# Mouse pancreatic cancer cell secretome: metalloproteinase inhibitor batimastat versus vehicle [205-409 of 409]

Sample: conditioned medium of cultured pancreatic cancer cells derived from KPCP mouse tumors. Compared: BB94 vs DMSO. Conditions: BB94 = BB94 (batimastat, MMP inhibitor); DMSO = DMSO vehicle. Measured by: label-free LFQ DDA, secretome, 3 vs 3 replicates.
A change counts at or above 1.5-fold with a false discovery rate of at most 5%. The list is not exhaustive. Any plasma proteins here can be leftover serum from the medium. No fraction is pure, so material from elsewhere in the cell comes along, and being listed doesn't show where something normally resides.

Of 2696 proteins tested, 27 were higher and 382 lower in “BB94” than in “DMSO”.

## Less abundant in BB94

| gene name | description | fold | same direction in |
| --- | --- | --- | --- |
| Plod3 | Multifunctional procollagen lysine hydroxylase and glycosyltransferase LH3 | 1.9-fold | 3/3 |
| Ctsl | Procathepsin L | 1.9-fold | 3/3 |
| Hspa1l | Heat shock 70 kDa protein 1-like | 1.9-fold | 2/2 |
| Ppt1 | Palmitoyl-protein thioesterase 1 | 1.9-fold | 3/3 |
| Cdh1 | Cadherin-1 | 1.9-fold | 3/3 |
| Icam1 | Intercellular adhesion molecule 1 | 1.9-fold | 3/3 |
| Hgfac | Hepatocyte growth factor activator serine protease | 1.9-fold | 3/3 |
| Idua | Alpha-L-iduronidase | 1.9-fold | 3/3 |
| Ctse | Cathepsin E | 1.9-fold | 3/3 |
| Igfbp4 | Insulin-like growth factor-binding protein 4 | 1.9-fold | 3/3 |
| Mmp19 | Matrix metalloproteinase-19 | 1.9-fold | 3/3 |
| Ctnnbl1 | Beta-catenin-like protein 1 | 1.9-fold | 2/2 |
| Ltbp3 | Latent-transforming growth factor beta-binding protein 3 | 1.9-fold | 3/3 |
| Pla2g7 | Platelet-activating factor acetylhydrolase | 1.9-fold | 3/3 |
| Man1b1 | Endoplasmic reticulum mannosyl-oligosaccharide 1,2-alpha-mannosidase | 1.9-fold | 3/3 |
| Col1a1 | Collagen alpha-1(I) chain | 1.9-fold | 3/3 |
| Gnptab | N-acetylglucosamine-1-phosphotransferase subunits alpha/beta | 1.9-fold | 2/2 |
| Rpn2 | Dolichyl-diphosphooligosaccharide--protein glycosyltransferase subunit 2 | 1.9-fold | 3/3 |
| Kirrel1 | Kin of IRRE-like protein 1 | 1.9-fold | 3/3 |
| Plat | Tissue-type plasminogen activator | 1.9-fold | 3/3 |
| Hspa13 | Heat shock 70 kDa protein 13 | 1.9-fold | 3/3 |
| C1ra/C1rb | Complement C1r-A subcomponent | 1.8-fold | 3/3 |
| Vcan | Versican core protein | 1.8-fold | 3/3 |
| Pdgfc | Platelet-derived growth factor C | 1.8-fold | 3/3 |
| Enpp2 | Autotaxin | 1.8-fold | 3/3 |
| Lamb3 | Laminin subunit beta-3 | 1.8-fold | 3/3 |
| Tgfb1 | Transforming growth factor beta-1 proprotein | 1.8-fold | 3/3 |
| Ppib | Peptidyl-prolyl cis-trans isomerase B | 1.8-fold | 3/3 |
| F11r | Junctional adhesion molecule A | 1.8-fold | 3/3 |
| Enpp1 | Ectonucleotide pyrophosphatase/phosphodiesterase family member 1 | 1.8-fold | 3/3 |
| Acp5 | Tartrate-resistant acid phosphatase type 5 | 1.8-fold | 3/3 |
| Aoc2/Aoc3 | Amine oxidase [copper-containing] 2 | 1.8-fold | 2/2 |
| Grn | Progranulin | 1.8-fold | 3/3 |
| Pdgfrl | Platelet-derived growth factor receptor-like protein | 1.8-fold | 3/3 |
| Tgfb3 | Transforming growth factor beta-3 proprotein | 1.8-fold | 3/3 |
| Olfml2b | Olfactomedin-like protein 2B | 1.8-fold | 3/3 |
| Col6a1 | Collagen alpha-1(VI) chain | 1.8-fold | 3/3 |
| Fbln2 | Fibulin-2 | 1.8-fold | 3/3 |
| Loxl4 | Lysyl oxidase homolog 4 | 1.8-fold | 3/3 |
| Cgref1 | Cell growth regulator with EF hand domain protein 1 | 1.8-fold | 3/3 |
| Lgals3bp | Galectin-3-binding protein | 1.8-fold | 3/3 |
| Ccn2 | CCN family member 2 | 1.8-fold | 3/3 |
| Ccbe1 | Collagen and calcium-binding EGF domain-containing protein 1 | 1.8-fold | 3/3 |
| Adam17 | Disintegrin and metalloproteinase domain-containing protein 17 | 1.8-fold | 3/3 |
| Naaa | N-acylethanolamine-hydrolyzing acid amidase | 1.8-fold | 2/2 |
| Dnajc3 | DnaJ homolog subfamily C member 3 | 1.8-fold | 3/3 |
| Gba1 | Lysosomal acid glucosylceramidase | 1.8-fold | 3/3 |
| Os9 | Protein OS-9 | 1.8-fold | 3/3 |
| Selenop | Selenoprotein P | 1.8-fold | 3/3 |
| Erfe | Erythroferrone | 1.8-fold | 3/3 |
| Plxnb2 | Plexin-B2 | 1.8-fold | 3/3 |
| Tnfrsf11b | Tumor necrosis factor receptor superfamily member 11B | 1.8-fold | 3/3 |
| Sned1 | Sushi, nidogen and EGF-like domain-containing protein 1 | 1.8-fold | 2/2 |
| Ndst1 | Bifunctional heparan sulfate N-deacetylase/N-sulfotransferase 1 | 1.8-fold | 3/3 |
| Itgb1 | Integrin beta-1 | 1.8-fold | 3/3 |
| Galc | Galactocerebrosidase | 1.8-fold | 3/3 |
| Asah1 | Acid ceramidase | 1.8-fold | 3/3 |
| Tgfb2 | Transforming growth factor beta-2 proprotein | 1.8-fold | 3/3 |
| Rmc1 | Regulator of MON1-CCZ1 complex | 1.8-fold | 2/2 |
| Lamb2 | Laminin subunit beta-2 | 1.8-fold | 3/3 |
| Cxcl10 | C-X-C motif chemokine 10 | 1.8-fold | 3/3 |
| Spp1 | Osteopontin | 1.8-fold | 3/3 |
| Ltbp1 | Latent-transforming growth factor beta-binding protein 1 | 1.8-fold | 3/3 |
| Tll1 | Tolloid-like protein 1 | 1.8-fold | 3/3 |
| Cspg4 | Chondroitin sulfate proteoglycan 4 | 1.8-fold | 3/3 |
| B4galt3 | Beta-1,4-galactosyltransferase 3 | 1.8-fold | 3/3 |
| Chid1 | Chitinase domain-containing protein 1 | 1.8-fold | 3/3 |
| Prkcsh | Glucosidase 2 subunit beta | 1.8-fold | 3/3 |
| Slc38a10 | Solute carrier family 38 member 10 | 1.7-fold | 3/3 |
| Nrp1 | Neuropilin-1 | 1.7-fold | 3/3 |
| Nptxr | Neuronal pentraxin receptor | 1.7-fold | 3/3 |
| Lpl | Lipoprotein lipase | 1.7-fold | 3/3 |
| Tmx3 | Protein disulfide-isomerase TMX3 | 1.7-fold | 2/2 |
| Ecm1 | Extracellular matrix protein 1 | 1.7-fold | 3/3 |
| Pros1 | Vitamin K-dependent protein S | 1.7-fold | 3/3 |
| Fstl3 | Follistatin-related protein 3 | 1.7-fold | 3/3 |
| Pdgfd | Platelet-derived growth factor D | 1.7-fold | 3/3 |
| Tgfbi | Transforming growth factor-beta-induced protein ig-h3 | 1.7-fold | 3/3 |
| Fn1 | Fibronectin | 1.7-fold | 3/3 |
| Pcsk9 | Proprotein convertase subtilisin/kexin type 9 | 1.7-fold | 3/3 |
| Galnt2 | Polypeptide N-acetylgalactosaminyltransferase 2 | 1.7-fold | 3/3 |
| Tor4a | Torsin-4A | 1.7-fold | 3/3 |
| Scpep1 | Retinoid-inducible serine carboxypeptidase | 1.7-fold | 3/3 |
| Plaur | Urokinase plasminogen activator surface receptor | 1.7-fold | 3/3 |
| Loxl3 | Lysyl oxidase homolog 3 | 1.7-fold | 3/3 |
| Ganab | Neutral alpha-glucosidase AB | 1.7-fold | 3/3 |
| Qsox1 | Sulfhydryl oxidase 1 | 1.7-fold | 3/3 |
| Ggta1 | N-acetyllactosaminide alpha-1,3-galactosyltransferase | 1.7-fold | 3/3 |
| Thbs3 | Thrombospondin-3 | 1.7-fold | 3/3 |
| Apoe | Apolipoprotein E | 1.7-fold | 3/3 |
| Cxcl5 | C-X-C motif chemokine 5 | 1.7-fold | 3/3 |
| Ctsc | Dipeptidyl peptidase 1 | 1.7-fold | 3/3 |
| Ppt2 | Lysosomal thioesterase PPT2 | 1.7-fold | 3/3 |
| Rab14 | Ras-related protein Rab-14 | 1.7-fold | 3/3 |
| Agt | Angiotensinogen | 1.7-fold | 3/3 |
| Mydgf | Myeloid-derived growth factor | 1.7-fold | 3/3 |
| Dkk3 | Dickkopf-related protein 3 | 1.7-fold | 2/2 |
| Ifi30 | Gamma-interferon-inducible lysosomal thiol reductase | 1.7-fold | 3/3 |
| Adamtsl4 | ADAMTS-like protein 4 | 1.7-fold | 3/3 |
| Mfge8 | Lactadherin | 1.7-fold | 3/3 |
| Hs6st1 | Heparan-sulfate 6-O-sulfotransferase 1 | 1.7-fold | 3/3 |
| Tor1aip2 | Torsin-1A-interacting protein 2 | 1.7-fold | 3/3 |
| Bmp1 | Bone morphogenetic protein 1 | 1.7-fold | 3/3 |
| Hexa | Beta-hexosaminidase subunit alpha | 1.7-fold | 3/3 |
| Pik3cb | Phosphatidylinositol 4,5-bisphosphate 3-kinase catalytic subunit beta isoform | 1.7-fold | 3/3 |
| Fstl1 | Follistatin-related protein 1 | 1.7-fold | 3/3 |
| Manba | Beta-mannosidase | 1.7-fold | 3/3 |
| Pxdn | Peroxidasin homolog | 1.7-fold | 3/3 |
| Nucb2 | Nucleobindin-2 | 1.7-fold | 3/3 |
| Lamp2 | Lysosome-associated membrane glycoprotein 2 | 1.7-fold | 3/3 |
| Asah2 | Neutral ceramidase | 1.7-fold | 3/3 |
| Pcolce | Procollagen C-endopeptidase enhancer 1 | 1.6-fold | 3/3 |
| Lfng | Beta-1,3-N-acetylglucosaminyltransferase lunatic fringe | 1.6-fold | 3/3 |
| Colgalt1 | Procollagen galactosyltransferase 1 | 1.6-fold | 3/3 |
| Ccdc80 | Coiled-coil domain-containing protein 80 | 1.6-fold | 3/3 |
| Man2b1 | Lysosomal alpha-mannosidase | 1.6-fold | 3/3 |
| Adam10 | Disintegrin and metalloproteinase domain-containing protein 10 | 1.6-fold | 3/3 |
| Fbn1 | Fibrillin-1 | 1.6-fold | 3/3 |
| Prdx4 | Peroxiredoxin-4 | 1.6-fold | 3/3 |
| Lrp1 | Prolow-density lipoprotein receptor-related protein 1 | 1.6-fold | 3/3 |
| Rpl18a | Large ribosomal subunit protein eL20 | 1.6-fold | 3/3 |
| Creg1 | Protein CREG1 | 1.6-fold | 3/3 |
| Arsa | Arylsulfatase A | 1.6-fold | 3/3 |
| Polr2m | Polymerase (RNA) II (DNA directed) polypeptide M | 1.6-fold | 3/3 |
| Vegfc | Vascular endothelial growth factor C | 1.6-fold | 3/3 |
| Ly96 | Lymphocyte antigen 96 | 1.6-fold | 3/3 |
| Angptl8 | Angiopoietin-like protein 8 | 1.6-fold | 3/3 |
| Npc2 | NPC intracellular cholesterol transporter 2 | 1.6-fold | 3/3 |
| Pcolce2 | Procollagen C-endopeptidase enhancer 2 | 1.6-fold | 3/3 |
| Masp1 | Mannan-binding lectin serine protease 1 | 1.6-fold | 3/3 |
| Bgn | Biglycan | 1.6-fold | 3/3 |
| Mmp2 | 72 kDa type IV collagenase | 1.6-fold | 3/3 |
| Adam15 | Disintegrin and metalloproteinase domain-containing protein 15 | 1.6-fold | 3/3 |
| Mgat1 | Alpha-1,3-mannosyl-glycoprotein 2-beta-N-acetylglucosaminyltransferase | 1.6-fold | 3/3 |
| Alad | Delta-aminolevulinic acid dehydratase | 1.6-fold | 3/3 |
| Epdr1 | Mammalian ependymin-related protein 1 | 1.6-fold | 3/3 |
| Hexb | Beta-hexosaminidase subunit beta | 1.6-fold | 3/3 |
| Txndc9 | Thioredoxin domain-containing protein 9 | 1.6-fold | 3/3 |
| Ctsz | Cathepsin Z | 1.6-fold | 3/3 |
| Plbd2 | Putative phospholipase B-like 2 | 1.6-fold | 3/3 |
| Cd109 | CD109 antigen | 1.6-fold | 3/3 |
| Gnptg | N-acetylglucosamine-1-phosphotransferase subunit gamma | 1.6-fold | 3/3 |
| Mbtps1 | Membrane-bound transcription factor site-1 protease | 1.6-fold | 3/3 |
| Dcbld2 | Discoidin, CUB and LCCL domain-containing protein 2 | 1.6-fold | 3/3 |
| Nid1 | Nidogen-1 | 1.6-fold | 3/3 |
| Mia3 | Transport and Golgi organization protein 1 homolog | 1.6-fold | 3/3 |
| Aebp1 | Adipocyte enhancer-binding protein 1 | 1.6-fold | 3/3 |
| Cst6 | Cystatin E/M | 1.6-fold | 3/3 |
| St6gal1 | Beta-galactoside alpha-2,6-sialyltransferase 1 | 1.6-fold | 3/3 |
| Cxcl3 | C-X-C motif chemokine 3 | 1.6-fold | 3/3 |
| Habp2 | Factor VII-activating protease | 1.6-fold | 3/3 |
| Pla2g4a | Cytosolic phospholipase A2 | 1.6-fold | 3/3 |
| Lsr | Lipolysis-stimulated lipoprotein receptor | 1.6-fold | 3/3 |
| Nell2 | Protein kinase C-binding protein NELL2 | 1.6-fold | 3/3 |
| Adam9 | Disintegrin and metalloproteinase domain-containing protein 9 | 1.6-fold | 3/3 |
| Fam20b | Glycosaminoglycan xylosylkinase | 1.6-fold | 3/3 |
| Serpinf1 | Pigment epithelium-derived factor | 1.6-fold | 3/3 |
| Tspan8 | Tetraspanin-8 | 1.6-fold | 3/3 |
| Entpd6 | Ectonucleoside triphosphate diphosphohydrolase 6 | 1.6-fold | 3/3 |
| Neu1 | Sialidase-1 | 1.6-fold | 3/3 |
| Dpp7 | Dipeptidyl peptidase 2 | 1.6-fold | 3/3 |
| Ltbp4 | Latent-transforming growth factor beta-binding protein 4 | 1.6-fold | 3/3 |
| Sumf1 | Formylglycine-generating enzyme | 1.6-fold | 3/3 |
| Tor1b | Torsin-1B | 1.6-fold | 3/3 |
| Krt7 | Keratin, type II cytoskeletal 7 | 1.6-fold | 3/3 |
| B4galnt1 | Beta-1,4 N-acetylgalactosaminyltransferase 1 | 1.6-fold | 3/3 |
| Tm9sf3 | Transmembrane 9 superfamily member 3 | 1.5-fold | 3/3 |
| Glb1 | Beta-galactosidase | 1.5-fold | 3/3 |
| Naga | Alpha-N-acetylgalactosaminidase | 1.5-fold | 3/3 |
| B4galt1 | Beta-1,4-galactosyltransferase 1 | 1.5-fold | 3/3 |
| Htra1 | Serine protease HTRA1 | 1.5-fold | 3/3 |
| Armh3 | Armadillo-like helical domain-containing protein 3 | 1.5-fold | 2/2 |
| Galnt10 | Polypeptide N-acetylgalactosaminyltransferase 10 | 1.5-fold | 3/3 |
| Rab1a | Ras-related protein Rab-1A | 1.5-fold | 3/3 |
| Stc2 | Stanniocalcin-2 | 1.5-fold | 3/3 |
| Ids | Iduronate 2-sulfatase | 1.5-fold | 3/3 |
| Qpct | Glutaminyl-peptide cyclotransferase | 1.5-fold | 3/3 |
| Cthrc1 | Collagen triple helix repeat-containing protein 1 | 1.5-fold | 2/2 |
| Man2b2 | Epididymis-specific alpha-mannosidase | 1.5-fold | 3/3 |
| Btd | Biotinidase | 1.5-fold | 3/3 |
| St3gal1 | CMP-N-acetylneuraminate-beta-galactosamide-alpha-2,3-sialyltransferase 1 | 1.5-fold | 3/3 |
| Gm2a | Ganglioside GM2 activator | 1.5-fold | 3/3 |
| Nbl1 | Neuroblastoma suppressor of tumorigenicity 1 | 1.5-fold | 3/3 |
| Man2a1 | Alpha-mannosidase 2 | 1.5-fold | 3/3 |
| Clu | Clusterin | 1.5-fold | 3/3 |
| Arhgap18 | Rho GTPase-activating protein 18 | 1.5-fold | 2/2 |
| Efemp1 | EGF-containing fibulin-like extracellular matrix protein 1 | 1.5-fold | 3/3 |
| Mgat2 | Alpha-1,6-mannosyl-glycoprotein 2-beta-N-acetylglucosaminyltransferase | 1.5-fold | 3/3 |
| Gcnt1 | Beta-1,3-galactosyl-O-glycosyl-glycoprotein beta-1,6-N-acetylglucosaminyltransferase | 1.5-fold | 3/3 |
| Fbln1 | Fibulin-1 | 1.5-fold | 3/3 |
| Chst14 | Carbohydrate sulfotransferase 14 | 1.5-fold | 3/3 |
| Nptn | Neuroplastin | 1.5-fold | 3/3 |
| Loxl2 | Lysyl oxidase homolog 2 | 1.5-fold | 3/3 |
| Sdf4 | 45 kDa calcium-binding protein | 1.5-fold | 3/3 |
| St3gal6 | Type 2 lactosamine alpha-2,3-sialyltransferase | 1.5-fold | 3/3 |
| Rps9 | Small ribosomal subunit protein uS4 | 1.5-fold | 3/3 |
| Calu | Calumenin | 1.5-fold | 3/3 |
| Igfbp7 | Insulin-like growth factor-binding protein 7 | 1.5-fold | 3/3 |
| Atp5f1a | ATP synthase F(1) complex subunit alpha, mitochondrial | 1.5-fold | 3/3 |
| Bmp2 | Bone morphogenetic protein 2 | 1.5-fold | 3/3 |
| Mgat5 | Alpha-1,6-mannosylglycoprotein 6-beta-N-acetylglucosaminyltransferase A | 1.5-fold | 3/3 |
| Mmp11 | Stromelysin-3 | 1.5-fold | 3/3 |
| Ccl20 | C-C motif chemokine 20 | 1.5-fold | 3/3 |
| Bmp4 | Bone morphogenetic protein 4 | 1.5-fold | 3/3 |
| Metrn | Meteorin | 1.5-fold | 3/3 |